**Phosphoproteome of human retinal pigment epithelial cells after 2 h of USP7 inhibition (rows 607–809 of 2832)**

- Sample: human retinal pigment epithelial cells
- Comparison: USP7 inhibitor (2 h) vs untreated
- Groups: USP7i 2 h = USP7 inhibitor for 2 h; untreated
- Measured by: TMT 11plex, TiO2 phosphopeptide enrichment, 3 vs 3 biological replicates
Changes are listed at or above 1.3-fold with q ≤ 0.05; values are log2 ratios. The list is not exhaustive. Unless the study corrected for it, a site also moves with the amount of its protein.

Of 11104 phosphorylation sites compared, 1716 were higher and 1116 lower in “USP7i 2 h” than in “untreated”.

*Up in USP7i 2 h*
symbol	residue	accession	name	log2 ratio	q
MAP3K7	S459	O43318	Mitogen-activated protein kinase kinase kinase 7	+1.0	0.0003
PACS1	S519	Q6VY07	Phosphofurin acidic cluster sorting protein 1	+1.0	0.001
H1-4/H1-3/H1-1/…	S104	P10412	Histone H1.4	+1.0	0.006
HSP90AB1	S452	P08238	Heat shock protein HSP 90-beta	+1.0	0.0002
SMTN	S792	P53814	Smoothelin	+1.0	0.0004
JUN/JUND	S73	P05412	Transcription factor Jun	+1.0	0.002
ANXA2/ANXA2P2	S18	P07355	Annexin A2	+1.0	2e-05
LRP1	S4523	Q07954	Prolow-density lipoprotein receptor-related protein 1	+1.0	0.003
TPR	S2155	P12270	Nucleoprotein TPR	+1.0	0.0002
VPS13C	S463	Q709C8	Intermembrane lipid transfer protein VPS13C	+1.0	0.0004
CFL1	S41	P23528	Cofilin-1	+1.0	0.0002
SPAG9	T226	O60271	C-Jun-amino-terminal kinase-interacting protein 4	+1.0	2e-05
STARD3NL	S39	O95772	STARD3 N-terminal-like protein	+1.0	3e-05
RRP12	T77	Q5JTH9	RRP12-like protein	+1.0	0.0001
AARS1	S249	P49588	Alanine--tRNA ligase, cytoplasmic	+1.0	0.0009
FBL	S124	P22087	rRNA 2'-O-methyltransferase fibrillarin	+1.0	0.008
OSBPL10	S64	Q9BXB5	Oxysterol-binding protein-related protein 10	+1.0	0.003
ARL3	S5	P36405	ADP-ribosylation factor-like protein 3	+1.0	0.05
USP10	S370	Q14694	Ubiquitin carboxyl-terminal hydrolase 10	+1.0	0.004
AHNAK2	S5741	Q8IVF2	Protein AHNAK2	+1.0	9e-05
ADAR	T601	P55265	Double-stranded RNA-specific adenosine deaminase	+1.0	2e-05
ECHDC1	S16	Q9NTX5	Ethylmalonyl-CoA decarboxylase	+1.0	0.0003
CBX4	S182	O00257	E3 SUMO-protein ligase CBX4	+1.0	8e-05
KPNA3	S56	O00505	Importin subunit alpha-4	+1.0	0.006
DLGAP5	S618	Q15398	Disks large-associated protein 5	+1.0	0.0004
PLEKHM1	S435	Q9Y4G2	Pleckstrin homology domain-containing family M member 1	+1.0	2e-05
DDX42	S816	Q86XP3	ATP-dependent RNA helicase DDX42	+1.0	7e-05
GTF2I	S515	P78347	General transcription factor II-I	+1.0	0.001
TCEAL3/TCEAL6/TCEAL5	S121	Q969E4	Transcription elongation factor A protein-like 3	+1.0	3e-05
AHNAK	S2397	Q09666	Neuroblast differentiation-associated protein AHNAK	+1.0	0.002
SUPT16H	S1023	Q9Y5B9	FACT complex subunit SPT16	+1.0	0.006
TOP2A	S1374	P11388	DNA topoisomerase 2-alpha	+1.0	0.0002
SYNE2	S2781	Q8WXH0	Nesprin-2	+1.0	0.02
ARHGAP39	S303	Q9C0H5	Rho GTPase-activating protein 39	+1.0	0.0003
ZNF507	S404	Q8TCN5	Zinc finger protein 507	+1.0	0.0006
SUGP2	S1032	Q8IX01	SURP and G-patch domain-containing protein 2	+1.0	0.001
RADX	S39	Q6NSI4	RPA-related protein RADX	+1.0	0.002
TACC2	S2512	O95359	Transforming acidic coiled-coil-containing protein 2	+1.0	0.0001
ASAP1	S1008	Q9ULH1	Arf-GAP with SH3 domain, ANK repeat and PH domain-containing protein 1	+1.0	2e-05
FLNA	T2336	P21333	Filamin-A	+1.0	0.0002
AARS1	S399	P49588	Alanine--tRNA ligase, cytoplasmic	+1.0	0.0001
MKI67	T1335	P46013	Proliferation marker protein Ki-67	+1.0	0.0003
SYNM	T598	O15061	Synemin	+1.0	0.0001
SLC19A1	S503	P41440	Reduced folate transporter	+1.0	4e-05
ZZEF1	S1537 and/or S1540	O43149	Zinc finger ZZ-type and EF-hand domain-containing protein 1	+1.0	0.004
USP36	S18	Q9P275	Ubiquitin carboxyl-terminal hydrolase 36	+1.0	0.004
TNS1	T985	Q9HBL0	Tensin-1	+1.0	0.0002
HMGN1/HMGN4/HMGN2/…	S21	P05114	Non-histone chromosomal protein HMG-14	+1.0	0.0009
LARP1	T376	Q6PKG0	La-related protein 1	+1.0	0.0003
SPART	S524	Q8N0X7	Spartin	+1.0	0.0007
PTPN14	S605	Q15678	Tyrosine-protein phosphatase non-receptor type 14	+1.0	0.001
ETV6	S271	P41212	Transcription factor ETV6	+1.0	0.002
PTK2	S677	Q05397	Focal adhesion kinase 1	+1.0	0.002
USP8	S392	P40818	Ubiquitin carboxyl-terminal hydrolase 8	+1.0	0.0008
VIPAS39	T21	Q9H9C1	Spermatogenesis-defective protein 39 homolog	+1.0	0.002
NUP153	S338	P49790	Nuclear pore complex protein Nup153	+1.0	9e-05
PHKB	S27	Q93100	Phosphorylase b kinase regulatory subunit beta	+1.0	8e-05
RABEPK	S133	Q7Z6M1	Rab9 effector protein with kelch motifs	+1.0	0.004
DHX38	S1194	Q92620	Pre-mRNA-splicing factor ATP-dependent RNA helicase PRP16	+1.0	0.0001
USP5	T623	P45974	Ubiquitin carboxyl-terminal hydrolase 5	+1.0	5e-05
NHSL1	S1417	Q5SYE7	NHS-like protein 1	+1.0	0.0002
PPP1R18	S195	Q6NYC8	Phostensin	+1.0	3e-05
PKM	S249	P14618	Pyruvate kinase PKM	+1.0	5e-05
HDLBP	S904	Q00341	Vigilin	+1.0	0.01
BCLAF1	S268	Q9NYF8	Bcl-2-associated transcription factor 1	+1.0	0.009
NBEAL2	T1867	Q6ZNJ1	Neurobeachin-like protein 2	+1.0	0.0004
CKAP2L	S287	Q8IYA6	Cytoskeleton-associated protein 2-like	+1.0	0.0007
RPL24	T83	P83731	Large ribosomal subunit protein eL24	+1.0	0.0003
AKAP12	T285	Q02952	A-kinase anchor protein 12	+1.0	4e-05
MYH9	S1916	P35579	Myosin-9	+1.0	0.002
TUBA1B/TUBA1A/TUBA3D/…	S277	P68363	Tubulin alpha-1B chain	+1.0	0.001
PPP2R5D	S88	Q14738	Serine/threonine-protein phosphatase 2A 56 kDa regulatory subunit delta isoform	+1.0	0.0005
DLG5	T718	Q8TDM6	Disks large homolog 5	+1.0	0.005
PDCD11	T1012	Q14690	Protein RRP5 homolog	+1.0	0.002
FOXK2	S424	Q01167	Forkhead box protein K2	+1.0	0.008
AHNAK	T3366	Q09666	Neuroblast differentiation-associated protein AHNAK	+1.0	7e-05
KIFAP3	S102	Q92845	Kinesin-associated protein 3	+1.0	0.003
YEATS2	S120	Q9ULM3	YEATS domain-containing protein 2	+1.0	0.0005
CEP170	S667	Q5SW79	Centrosomal protein of 170 kDa	+1.0	0.0008
NCBP2	S13	P52298	Nuclear cap-binding protein subunit 2	+1.0	3e-05
SSB	S350	P05455	Lupus La protein	+1.0	5e-05
CD2AP	S256	Q9Y5K6	CD2-associated protein	+1.0	9e-05
ANLN	S323	Q9NQW6	Anillin	+1.0	0.001
CEP192	S804	Q8TEP8	Centrosomal protein of 192 kDa	+1.0	0.01
NUMA1	S271	Q14980	Nuclear mitotic apparatus protein 1	+1.0	0.0001
CDC42EP3	S100	Q9UKI2	Cdc42 effector protein 3	+1.0	4e-05
BCAR1	S687	P56945	Breast cancer anti-estrogen resistance protein 1	+1.0	0.0009
TRRAP	S2051	Q9Y4A5	Transformation/transcription domain-associated protein	+1.0	2e-05
NMD3	S468	Q96D46	60S ribosomal export protein NMD3	+1.0	3e-05
RABL3	S110	Q5HYI8	Rab-like protein 3	+1.0	0.003
BAZ1B	S1342	Q9UIG0	Tyrosine-protein kinase BAZ1B	+1.0	0.0003
BCLAF1	T355	Q9NYF8	Bcl-2-associated transcription factor 1	+1.0	0.006
MTMR14	S624	Q8NCE2	Phosphatidylinositol-3,5-bisphosphate 3-phosphatase MTMR14	+1.0	0.03
USP36	S571	Q9P275	Ubiquitin carboxyl-terminal hydrolase 36	+1.0	0.0007
PALM2AKAP2	S979	Q9Y2D5	PALM2-AKAP2 fusion protein	+1.0	7e-05
MKI67	S374	P46013	Proliferation marker protein Ki-67	+1.0	0.004
POLR1G	S459	O15446	DNA-directed RNA polymerase I subunit RPA34	+1.0	0.001
HNRNPL	S544	P14866	Heterogeneous nuclear ribonucleoprotein L	+1.0	0.004
RANGAP1	S24	P46060	Ran GTPase-activating protein 1	+1.0	0.01
BOD1L1	S800	Q8NFC6	Biorientation of chromosomes in cell division protein 1-like 1	+1.0	0.0006
PML	S493	P29590	Protein PML	+1.0	0.006
BCLAF1	S525	Q9NYF8	Bcl-2-associated transcription factor 1	+1.0	0.02

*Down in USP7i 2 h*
gene name	site	accession	name	log2 ratio	q
RSL1D1	T423	O76021	Ribosomal L1 domain-containing protein 1	-0.8	0.0003
SRSF9	S204	Q13242	Serine/arginine-rich splicing factor 9	-0.8	7e-05
CCDC86	S58	Q9H6F5	Coiled-coil domain-containing protein 86	-0.8	0.0002
MKI67	S2827	P46013	Proliferation marker protein Ki-67	-0.8	0.001
FUS	S221	P35637	RNA-binding protein FUS	-0.8	0.0002
MYO18A	S1998	Q92614	Unconventional myosin-XVIIIa	-0.8	0.0008
RBM15B	S609	Q8NDT2	Putative RNA-binding protein 15B	-0.7	0.0005
ERF	S489	P50548	ETS domain-containing transcription factor ERF	-0.7	0.006
SNRNP27	S59 and/or S61	Q8WVK2	U4/U6.U5 small nuclear ribonucleoprotein 27 kDa protein	-0.7	0.0001
SRRM2	S1562	Q9UQ35	Serine/arginine repetitive matrix protein 2	-0.7	0.0003
KIAA1191	S183	Q96A73	Putative monooxygenase p33MONOX	-0.7	0.02
RALBP1	T27 and/or S34	Q15311	RalA-binding protein 1	-0.7	0.0001
TRIP12	S127	Q14669	E3 ubiquitin-protein ligase TRIP12	-0.7	0.0002
RUNX1	T14	Q01196	Runt-related transcription factor 1	-0.7	0.004
RRBP1	T275	Q9P2E9	Ribosome-binding protein 1	-0.7	0.001
SBNO1	S815	A3KN83	Protein strawberry notch homolog 1	-0.7	0.005
SRSF10	S106	O75494	Serine/arginine-rich splicing factor 10	-0.7	0.001
ASPH	S29	Q12797	Aspartyl/asparaginyl beta-hydroxylase	-0.7	0.005
DDX23	S106	Q9BUQ8	Probable ATP-dependent RNA helicase DDX23	-0.7	0.0002
PRCC	S267	Q92733	Proline-rich protein PRCC	-0.7	0.002
WASHC2A	S539	Q641Q2	WASH complex subunit 2A	-0.7	0.02
NCAPG	S973 and/or S975	Q9BPX3	Condensin complex subunit 3	-0.7	0.002
LRWD1	S243	Q9UFC0	Leucine-rich repeat and WD repeat-containing protein 1	-0.7	0.001
TNIK	S541	Q9UKE5	TRAF2 and NCK-interacting protein kinase	-0.7	0.01
WIZ	S1134	O95785	Protein Wiz	-0.7	0.002
DNMBP	S1379	Q6XZF7	Dynamin-binding protein	-0.7	0.007
RBL1	S1041	P28749	Retinoblastoma-like protein 1	-0.7	0.006
JADE1	S89	Q6IE81	Protein Jade-1	-0.7	0.02
CDC42EP1	S302	Q00587	Cdc42 effector protein 1	-0.7	0.002
CBX5	S13 and/or S14	P45973	Chromobox protein homolog 5	-0.7	0.002
DNMT1	S154	P26358	DNA (cytosine-5)-methyltransferase 1	-0.7	0.02
ANKRD49	S95	Q8WVL7	Ankyrin repeat domain-containing protein 49	-0.7	0.02
ARFGAP1	S284	Q8N6T3	ADP-ribosylation factor GTPase-activating protein 1	-0.7	0.001
CAMSAP1	S827	Q5T5Y3	Calmodulin-regulated spectrin-associated protein 1	-0.7	0.0002
CAVIN1	T376	Q6NZI2	Caveolae-associated protein 1	-0.7	0.0002
PRRC2B	S1185	Q5JSZ5	Protein PRRC2B	-0.7	0.0005
PPP1R12A	S445	O14974	Protein phosphatase 1 regulatory subunit 12A	-0.7	0.005
RIN1	S337	Q13671	Ras and Rab interactor 1	-0.7	0.001
RRP8	S104 and/or S106	O43159	Ribosomal RNA-processing protein 8	-0.7	0.001
SYNRG	S557	Q9UMZ2	Synergin gamma	-0.7	0.005
NUP205	S1942	Q92621	Nuclear pore complex protein Nup205	-0.7	0.002
SHKBP1	S649	Q8TBC3	SH3KBP1-binding protein 1	-0.7	0.004
PACRGL	S47	Q8N7B6	PACRG-like protein	-0.7	0.002
TRIP10	S296	Q15642	Cdc42-interacting protein 4	-0.7	0.0002
NCAPG	S674	Q9BPX3	Condensin complex subunit 3	-0.7	0.0003
PHRF1	S1124	Q9P1Y6	PHD and RING finger domain-containing protein 1	-0.7	0.001
CARHSP1	S41	Q9Y2V2	Calcium-regulated heat-stable protein 1	-0.7	0.006
RETREG3	S313	Q86VR2	Reticulophagy regulator 3	-0.7	0.0007
OIP5	S225	O43482	Protein Mis18-beta	-0.7	0.02
TOP2A	S4	P11388	DNA topoisomerase 2-alpha	-0.7	0.002
ESS2	S292	Q96DF8	Splicing factor ESS-2 homolog	-0.7	0.005
SRSF9	S189	Q13242	Serine/arginine-rich splicing factor 9	-0.7	0.0001
TMF1	S344	P82094	TATA element modulatory factor	-0.7	0.0008
MICALL1	S295	Q8N3F8	MICAL-like protein 1	-0.7	0.001
RANBP3	S108	Q9H6Z4	Ran-binding protein 3	-0.7	0.0004
ARFGEF1	S397	Q9Y6D6	Brefeldin A-inhibited guanine nucleotide-exchange protein 1	-0.7	0.004
RETREG3	S320	Q86VR2	Reticulophagy regulator 3	-0.7	0.0007
MREG	S213	Q8N565	Melanoregulin	-0.7	0.02
OBI1	S210	Q5W0B1	ORC ubiquitin ligase 1	-0.7	9e-05
SUV39H2	S381 and/or S384	Q9H5I1	Histone-lysine N-methyltransferase SUV39H2	-0.7	0.002
BUD13	S358	Q9BRD0	BUD13 homolog	-0.7	0.0001
ITSN1	S904	Q15811	Intersectin-1	-0.7	0.004
UHRF2	S667	Q96PU4	E3 ubiquitin-protein ligase UHRF2	-0.7	0.0005
MACF1	S7330	Q9UPN3	Microtubule-actin cross-linking factor 1, isoforms 1/2/3/4/5	-0.7	0.0009
CRYBG3	S395	Q68DQ2	Very large A-kinase anchor protein	-0.7	0.0008
FAM193A	S293	P78312	Protein FAM193A	-0.7	0.0002
SYNRG	S473	Q9UMZ2	Synergin gamma	-0.7	0.0002
MKI67	S2344	P46013	Proliferation marker protein Ki-67	-0.7	0.0003
SLK	S189	Q9H2G2	STE20-like serine/threonine-protein kinase	-0.7	0.02
FRMD6	S544	Q96NE9	FERM domain-containing protein 6	-0.7	0.002
TAOK1	S965	Q7L7X3	Serine/threonine-protein kinase TAO1	-0.7	0.002
SYNE1	S8727	Q8NF91	Nesprin-1	-0.7	0.003
RANBP3	S100	Q9H6Z4	Ran-binding protein 3	-0.7	0.0005
NAA30	S190	Q147X3	N-alpha-acetyltransferase 30	-0.7	0.0008
PIK3C2A	S60	O00443	Phosphatidylinositol 4-phosphate 3-kinase C2 domain-containing subunit alpha	-0.7	0.002
WDR55	S14	Q9H6Y2	WD repeat-containing protein 55	-0.7	0.001
LRWD1	S251	Q9UFC0	Leucine-rich repeat and WD repeat-containing protein 1	-0.7	0.0008
MYBBP1A	S1241	Q9BQG0	Myb-binding protein 1A	-0.7	0.001
FUNDC2	S151	Q9BWH2	FUN14 domain-containing protein 2	-0.7	0.004
RBM10	S738	P98175	RNA-binding protein 10	-0.7	0.0003
COIL	T303	P38432	Coilin	-0.7	0.001
ARL2BP	S153	Q9Y2Y0	ADP-ribosylation factor-like protein 2-binding protein	-0.7	0.001
ARHGEF40	S262	Q8TER5	Rho guanine nucleotide exchange factor 40	-0.7	0.003
RSF1	Y1281	Q96T23	Remodeling and spacing factor 1	-0.7	0.002
MAP1B	S891	P46821	Microtubule-associated protein 1B	-0.7	0.003
PSIP1	T141	O75475	PC4 and SFRS1-interacting protein	-0.7	0.02
XRCC1	S241	P18887	DNA repair protein XRCC1	-0.7	0.0005
SPEN	S1918	Q96T58	Msx2-interacting protein	-0.7	0.005
WDR47	S332	O94967	WD repeat-containing protein 47	-0.7	0.02
EIF4G2	S395	P78344	Eukaryotic translation initiation factor 4 gamma 2	-0.7	0.01
RANBP3	Y115	Q9H6Z4	Ran-binding protein 3	-0.7	0.02
SRPK1	S51	Q96SB4	SRSF protein kinase 1	-0.7	0.0006
PCM1	S1768	Q15154	Pericentriolar material 1 protein	-0.7	0.001
DOCK7	S900	Q96N67	Dedicator of cytokinesis protein 7	-0.7	0.001
PDS5B	S1358	Q9NTI5	Sister chromatid cohesion protein PDS5 homolog B	-0.7	0.0001
RBM10	S736	P98175	RNA-binding protein 10	-0.7	0.0004
SPAG5	S135	Q96R06	Sperm-associated antigen 5	-0.7	0.005
PSMD2	S363	Q13200	26S proteasome non-ATPase regulatory subunit 2	-0.7	0.02
DBN1	S142	Q16643	Drebrin	-0.7	0.0003
EIF2AK2	S83	P19525	Interferon-induced, double-stranded RNA-activated protein kinase	-0.7	0.004
SLC35G2	S409	Q8TBE7	Solute carrier family 35 member G2	-0.7	0.05